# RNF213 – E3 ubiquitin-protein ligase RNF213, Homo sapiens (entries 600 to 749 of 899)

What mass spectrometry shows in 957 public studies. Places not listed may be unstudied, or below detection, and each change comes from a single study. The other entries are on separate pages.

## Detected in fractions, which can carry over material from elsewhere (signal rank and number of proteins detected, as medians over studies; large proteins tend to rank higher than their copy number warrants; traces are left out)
- PANC-1 cells, cell surface [no. 300 of 1400 (1 study)]
- MIA PaCa-2 cells, cell surface [no. 290 of 1300 (1 study)]
- PANC-1 cells, culture medium [no. 320 of 1600 (1 study)]
- SUP-B15 cells, cell surface [no. 400 of 2300 (1 study)]
- BV-173 cells, cell surface [no. 460 of 2500 (1 study)]
- breast adipose tissue, extracellular vesicles [no. 460 of 2300 (1 study)]
- virions (Zaire ebolavirus with Homo sapiens) [no. 580 of 3300 (1 study)]
- HEK293 cells, polysome fractions 9-10 [no. 540 of 2900 (1 study)]
- Jurkat cells, extracellular vesicles [no. 660 of 4100 (2 studies, 400 to 910)]
- PC-3 cells, membranes [no. 720 of 4600 (1 study)]
- MCF-7 cells, extracellular vesicles [no. 510 of 2100 (1 study)]
- BEL-1 cells, cell surface [no. 530 of 2300 (1 study)]
- 16HBE14o- cells, microvesicles [no. 730 of 3800 (1 study)]
- breast fibroblasts, extracellular vesicles [no. 540 of 1900 (1 study)]
- COLO 205 cells, extracellular vesicles [no. 580 of 2100 (1 study)]
- SW480 cells, extracellular vesicles [no. 570 of 2000 (1 study)]
- HCT116 cells, culture medium [no. 620 of 2400 (1 study)]
- H1299 cells, nuclear inclusions [no. 780 of 3300 (1 study)]
- HT-29 cells, extracellular vesicles [no. 660 of 2300 (1 study)]
- pancreatic ductal adenocarcinoma cells, secretome [no. 770 of 3100 (1 study)]
- SEM cells, cell surface [no. 700 of 2400 (1 study)]
- Huh7 cells, cytoplasm [no. 1100 of 5700 (1 study)]
- A549 cells, late endosomes (Homo sapiens with Influenza A virus) [no. 1300 of 7200 (1 study)]
- P493-6 cells, membranes [no. 790 of 2700 (1 study)]
- A549 cells, early endosomes (Homo sapiens with Influenza A virus) [no. 1400 of 7400 (1 study)]
- angular gyrus, sarkosyl-insoluble fraction [no. 1100 of 4000 (1 study)]
- 16HBE14o- cells, microvesicles (Homo sapiens with Mycobacteroides abscessus) [no. 1100 of 4500 (1 study)]
- liver, microsomes [no. 1100 of 3800 (1 study)]
- cerebral cortex, microvessels [no. 1400 of 6100 (1 study)]
- naive pluripotent stem cells, chromatin [no. 1500 of 5600 (1 study)]
- LAPC-4 cells, extracellular vesicles [no. 1600 of 5600 (1 study)]
- engineered vascular tissue, ECM-enriched extract (guanidine) [no. 1900 of 7800 (1 study)]
- glioblastoma cells, mitochondria-associated membranes [no. 2100 of 7500 (1 study)]

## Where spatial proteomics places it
- nucleus (UniProt gives cytoplasm and cytosol) [U2OS cells, MRC-5 cells, THP-1 cells]

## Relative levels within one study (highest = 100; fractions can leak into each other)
- kidney cancer cell lines 100, pleura cancer cell lines 63, pancreas cancer cell lines 61, breast cancer cell lines 54, down to bone cancer cell lines 27
- HCC1187 cells 100, SK-BR-3 cells 86, HCC70 cells 64, LCC2 cells 42, down to BT-549 cells 29
- HCC1419 cells 100, MDA-MB-157 cells 74, HCC38 cells 56, MCF7 cells 53, down to CAL-51 cells 40
- Kupffer cells 100, liver sinusoidal endothelial cells 65, hepatic stellate cells 28, hepatocytes 13
- foreskin fibroblasts 100, induced pluripotent stem cells 50, embryoid bodies 40
- HT-29 cells 100, induced pluripotent stem cells 83, RKO cells 51
- TOM-1 cells cell surface 100, EBV B lymphoblastoid cells cell surface 95, KOPN-8 cells cell surface 77, REH cells cell surface 76, down to RS4;11 cells cell surface 10
- SD-1 cells 100, KG-1 cells 78, KG-1a cells 72, Kasumi-1 cells 45, down to UT-7 cells 1
- SK-MEL-3 cells 100, SH-4 cells 60, G-361 cells 51, RPMI-7951 cells 48, down to SK-MEL-1 cells 30
- TALL-104 cells 100, ALL-SIL cells 84, CCRF-HSB-2 cells 58, COG-LL-317 cells 47, down to KARPAS-45 cells 10
- SU.86.86 cells 100, TT cells 52, COR-L24 cells 47, KYSE-270 cells 33
- foreskin fibroblasts 100, embryonic stem cells 92, 2102Ep cells 41
- SK-BR-3 cells membranes 100, PNT2 cells membranes 17, Caco-2 cells membranes 3
- HUVEC 100, induced pluripotent stem cells 17, iPSC-derived endothelial cells 17
- fractions of trophectoderm stem cells: nanovesicles 100, whole 7, extracellular vesicles 4
- Jurkat cells 100, SK-N-AS cells 64, CAL-33 cells 17, HEK293T cells 8
- U2OS cells 100, RPE1 cells 96, HCT116 cells 60, HEK293T cells 44
- HuH-1 cells 100, SNU-387 cells 40, HLE cells 35, HepG2 cells 31, down to PH5CH hepatocytes 9
- Jurkat cells 100, A431 cells 54, NCI-H2030 cells 43, MCF7 cells 31, down to SK-MEL-147 cells 10
- SW1990 cells 100, Panc 10.05 cells 87, PANC-1 cells 86, AsPC-1 cells 48, down to HPAC cells 21
- A549 cells 100, Jurkat cells 61, GAMG cells 53, HepG2 cells 29, down to MCF7 cells 10
- HuH-1 cells 100, SNU-387 cells 39, HLE cells 35, HepG2 cells 31, down to PH5CM-LTb1 cells 5
- NCI-H1437 cells culture medium 100, NCI-H1975 cells culture medium 76, NCI-H23 cells culture medium 39
- CaOV3 cells 100, OVSAHO cells 68, JHOC-5 cells 64, SK-OV-3 cells 37, down to KURAMOCHI cells 22
- gastric tumor tissue 100, gastric tumor tissue immune cells 57, gastric tumor stroma 35
- MOLM-16 cells 100, NOMO-1 cells 50, K562 cells 28
- fractions of HEK293T cells: microsomes 100, whole 34, SEC61b-positive ER membrane vesicles 20
- fractions of MDA-MB-231 cells: small extracellular vesicles 100, blebbisomes 35, motile vesicles 27, large extracellular vesicles 17

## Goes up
- human A431 epidermoid carcinoma cells; gefitinib (48 h) vs untreated, both with control siRNA: 1.4-fold (n=3)
- human A431 epidermoid carcinoma cells; gefitinib (48 h) vs untreated, both with BCL6 siRNA: 1.3-fold (n=3)
- human A549 cells expressing doxycycline-induced V5-tagged proteins; IFNα (500 U/ml, 16 h) vs no IFNα, in V5-EGFP expressing cells: 8.9-fold (n=3)
- human A549 cells with doxycycline-induced expression of a V5-tagged protein; interferon alpha (500 U/mL, 16 h) vs untreated, in eGFP-expressing cells: 3.7-fold (n=3)
- human A549 lung epithelial cells carrying an ISG15-promoter Renilla reporter (AIR cells); wild-type IFN-beta 10x vs mock: 2.9-fold (n=3)
- human A549 lung epithelial cells carrying an ISG15-promoter Renilla reporter (AIR cells); IFN-beta deltaS13 1x vs mock: 2.5-fold (n=3)
- human A549 lung epithelial cells carrying an ISG15-promoter Renilla reporter (AIR cells); IFN-beta deltaS13 10x vs mock: 4.9-fold (n=3)
- human A549 lung epithelial cells carrying an ISG15-promoter Renilla reporter (AIR cells); IFN-beta deltaS13 vs wild-type IFN-beta, both at 1x dose: 1.7-fold (n=3)
- human stem cell-derived lung alveolar type II epithelial cells; nsp15 H235A EndoU mutant vs wild-type SARS-CoV-2 (48 h): 1.8-fold (n=3)
- human stem cell-derived lung alveolar type II epithelial cells; nsp15 H235A EndoU mutant vs wild-type SARS-CoV-2 (72 h): 2.8-fold (n=3)
- human stem cell-derived lung alveolar type II epithelial cells; nsp15 K290A EndoU mutant vs wild-type SARS-CoV-2 (72 h): 3.7-fold (n=3)
- human acute myeloid leukaemia cells; TGS1 knockdown vs control shRNA: 1.5-fold (n=3)
- cultured human aortic endothelial cells; interferon gamma vs untreated: 6-fold (n=2)
- ascending colon biopsies from pediatric patients; Crohn's disease affected area vs control: 1.9-fold (n=32)
- primary B cells isolated from human peripheral blood and cultured; EBV infection (4 days) vs uninfected: 1.4-fold (n=3)
- primary B cells isolated from human peripheral blood and cultured; EBV infection (7 days) vs uninfected: 1.6-fold (n=3)
- primary B cells isolated from human peripheral blood and cultured; EBV infection (14 days) vs uninfected: 1.7-fold (n=3)
- primary B cells isolated from human peripheral blood and cultured; EBV infection (28 days) vs uninfected: 1.7-fold (n=3)
- purified blood neutrophil granulocytes from humans; chronic granulomatous disease vs healthy: 1.9-fold (n=5)
- human blood outgrowth endothelial cells grown in culture; interferon gamma vs untreated: 5.1-fold (n=3)
- cultured human brain endothelial cells; interferon gamma vs untreated: 5.4-fold (n=3)
- surgically resected breast tissue from patients with triple-negative breast cancer; triple-negative breast tumor vs matched adjacent non-tumor tissue: 2.4-fold (n=9)
- human BT-12 atypical teratoid/rhabdoid tumor cells; KIF3A knockdown vs control siRNA: 2.2-fold (n=4)
- human Caco-2 cells; TNFa-mix vs untreated: 2.7-fold (n=6)
- human Calu-3 cells; SARS-CoV-2 infection (24 h) vs mock: 1.4-fold (n=3)
- human Calu-3 lung adenocarcinoma cells; ancestral SARS-CoV-2 (3 days) vs UV-inactivated ancestral virus: 2-fold (n=3)
- human Calu-3 lung adenocarcinoma cells; ancestral SARS-CoV-2 (3 days) vs not infected: 2.1-fold (n=3)
- human Calu-3 lung adenocarcinoma cells; alpha variant SARS-CoV-2 (3 days) vs not infected: 2-fold (n=3)
- human Calu-3 lung adenocarcinoma cells; ancestral SARS-CoV-2 (7 days) vs UV-inactivated ancestral virus: 1.6-fold (n=3); this study has 2 more such comparisons
- engineered cardiac microtissues from human embryonic stem cell-derived cardiomyocytes and fibroblasts; hESC-macrophage engraftment vs no macrophages, day 3: 1.7-fold (n=7)
- extracellular vesicles isolated from the interstitium of human colon tissue; colon tumour vs non-tumour mucosa: 1.6-fold (n=10)
- formalin-fixed paraffin-embedded tissue from colorectal cancer patients; primary colorectal cancer tumour vs normal colon tissue: 6.4-fold (n=16)
- colon tissue from colorectal cancer patients; colorectal cancer tumor vs adjacent normal tissue: 1.6-fold (n=45)
- colorectal cancer patient-derived organoid cells expanded in culture; interferon gamma (600 ng/ml, 48 h) vs DMSO vehicle control: 4.1-fold (n=3)
- embryoid bodies differentiated from human HS980 embryonic stem cells vs human HS980 embryonic stem cells; embryoid body differentiation vs undifferentiated stem cells: 1.4-fold (n=3)
- pan-cytokeratin-positive keratinocytes laser-microdissected from FFPE skin biopsies of people; toxic epidermal necrolysis vs healthy skin: 2.1-fold (n=5)
- FACS-sorted erythroid cells from in vitro differentiation of human CD34+ hematopoietic stem and progenitor cells; orthochromatic stage vs polychromatophilic stage: 1.5-fold (n=4)
- esophageal biopsies from people; active eosinophilic esophagitis vs controls without active disease: 2.6-fold (n=15)
- human HaCaT keratinocyte cell pellets; IL-1β vs vehicle control: 4.2-fold (n=5)
- human HEK293 cells; alternative oxidase expression vs none, in COX6B1 knockout cells: 2.4-fold (n=3, technical repeats)
- human HEK293 cells; ATP5F1B knockout vs wild type: 1.6-fold (n=3)
- human HEK293 cells; SDHA knockout vs control: 1.5-fold (n=3)
- human HEK293T cells; chronic heat stress 39 °C for 4 days vs 37 °C, Hsp90α knockout: 1.6-fold (n=3)
- human HEK293T cells; chronic heat stress 39 °C for 4 days vs 37 °C, Hsp90β knockout: 1.9-fold (n=3)
- human HFF-1 foreskin fibroblasts; HCMV infection (48 h) vs mock, in wild-type cells: 2.8-fold (n=4)
- human HFF-1 foreskin fibroblasts; HCMV infection (72 h) vs mock, in wild-type cells: 1.6-fold (n=4)
- human HFF-1 foreskin fibroblasts; HCMV infection (48 h) vs mock, in ZAP knockout cells: 2.6-fold (n=4)
- human HFF-1 foreskin fibroblasts; HCMV infection (72 h) vs mock, in ZAP knockout cells: 1.8-fold (n=4)
- human HL-60 acute myeloid leukemia cells; venetoclax-azacitidine resistant subline vs parental: 1.8-fold (n=4)
- human HT29 colorectal cancer cells; PHD2 and GSTP1 double knockout vs control: 1.5-fold (n=3)
- human Huh7 cells; 10 µM DUBTAC A1 (48 h) vs DMSO: 1.6-fold (n=3)
- cultured human umbilical vein endothelial cells; interferon gamma vs untreated: 4.4-fold (n=3)
- primary human umbilical vein endothelial cells (HUVEC) in culture; EROS siRNA vs control siRNA: 7.3-fold (n=4)
- induced hepatocytes differentiated from human iPSCs in culture vs human induced pluripotent stem cells; induced hepatocytes vs iPSCs, both control: 2.2-fold (n=5)
- intestinal biopsies (ileum or colon) from newly diagnosed, treatment-naive patients and healthy controls; Crohn's disease vs healthy control: 2.1-fold (n=67)
- human induced pluripotent stem cells differentiated into keratinocytes in culture; passage 0 vs day 17 of differentiation: 1.6-fold (n=5)
- macrophages differentiated from human induced pluripotent stem cells; IFNγ plus LPS (48 h) vs untreated: 2.6-fold (n=3)
- macrophages differentiated from human induced pluripotent stem cells; IFNγ plus LPS vs IL-4 (48 h): 3-fold (n=3)
- human Ff-I01 iPSCs differentiated into hepatocyte-like cells in 2D culture; day 21 of differentiation vs day 0 iPSCs: 2.6-fold (n=3)
- human jejunal enteroids derived from adult stem cells; apical-out suspension culture vs Matrigel culture, both in differentiation medium for 6 days: 2.6-fold (n=4)
- human JeKo-1 mantle cell lymphoma cells with CRISPR activation; CTL019 CAR-T cells (3 days) vs no CAR-T cells, non-targeting control: 2.9-fold (n=3)
- human K562 cells with SNORD127 gene inactivated; PMA vs untreated, in SNORD127-inactivated cells: 1.7-fold (n=3)
- liver tissue from patients with hepatocellular carcinoma; hepatocellular carcinoma tumor vs adjacent non-tumor tissue: 2.8-fold (n=124)
- formalin-fixed paraffin-embedded liver tissue from patients with hepatocellular carcinoma; lymphocyte-rich hepatocellular carcinoma vs adjacent normal tissue: 3.2-fold (n=13)
- RIPA-insoluble protein fraction of human liver tissue; severe alcohol-related hepatitis vs healthy liver: 2.3-fold (n=11)
- cultured human liver endothelial cells; interferon gamma vs untreated: 3.6-fold (n=3)
- monocyte-derived myeloid cells from healthy human blood donors vs monocytes from healthy human blood donors; M1 macrophages vs monocytes: 1.5-fold (n=3)
- human MDA-MB-231 breast cancer cells; palbociclib (7 days) vs DMSO, in serum-containing medium: 1.4-fold (n=2)
- human MDA-MB-231 triple-negative breast cancer cells; radioresistant vs parental (radiosensitive): 3.1-fold (n=3)
- human melanoma cells (total cell lysate); cytokine treatment vs untreated: 4.1-fold (n=3)
- in vitro polarized macrophages derived from blood monocytes of healthy donors; M1 polarization (LPS + IFN-gamma) vs M2 polarization (IL-4 + IL-13): 1.7-fold (n=3)
- primary human nasal epithelial cells differentiated at air-liquid interface; SARS-CoV-2 infection (72 h) vs mock infection: 1.5-fold (n=6)
- human NCI-H1944 lung adenocarcinoma cells; IFN-γ (24 h) vs no IFN-γ, both with negative control siRNA: 2.3-fold (n=3)
- human NCI-H1944 lung adenocarcinoma cells; IFN-γ (48 h) vs no IFN-γ, both with negative control siRNA: 2.2-fold (n=3)
- human NCI-H1944 lung adenocarcinoma cells; IFN-γ (24 h) vs no IFN-γ, both with PTP4A1 siRNA: 2.6-fold (n=3)
- human NCI-H1944 lung adenocarcinoma cells; IFN-γ (48 h) vs no IFN-γ, both with PTP4A1 siRNA: 2.4-fold (n=3)
- human OE33 oesophageal adenocarcinoma cells; radioresistant OE33R vs parental radiosensitive OE33P: 3.5-fold (n=4)
- formalin-fixed paraffin-embedded pancreas tissue from people; acinar cell carcinoma vs normal: 2.9-fold (n=9)
- formalin-fixed paraffin-embedded pancreas tissue from people; pancreatoblastoma vs normal: 2.1-fold (n=9)
- formalin-fixed paraffin-embedded pancreas tissue from people; pancreatic ductal adenocarcinoma vs normal: 5.3-fold (n=9)
- human PC3 prostate cancer cells vs human RWPE-1 benign prostate epithelial cells; PC3 prostate cancer cells vs benign RWPE-1 cells, both in MEM: 2.3-fold (n=3)
- laser-microdissected cells from formalin-fixed prostate tissue of a patient with signet ring cell carcinoma; signet ring carcinoma cells vs non-cancerous epithelial cells: 1.8-fold (n=3)
- human ReNcell neural stem cells differentiated into neurons; day 3 vs day 0 of neuronal induction, 2D culture: 1.3-fold (n=2)
- human SH-SY5Y neuroblastoma cells; FT671 vs DMSO, undifferentiated: 1.6-fold (n=3)
- human SH-SY5Y neuroblastoma cells; retinoic acid then retinoic acid plus TPA in 10% FBS for 6 days vs undifferentiated: 1.9-fold (n=3)
- human SH-SY5Y neuroblastoma cells; retinoic acid then retinoic acid plus TPA in 3% FBS for 6 days vs undifferentiated: 1.8-fold (n=3)
- human SKOV3-IP1 ovarian cancer cells; 500 nM decitabine vs untreated: 2.9-fold (n=3)
- human SNU-C5 colorectal cancer cells; IFNγ priming vs no priming, both infected with EPEC-0 for 2 h: 2.1-fold (n=2)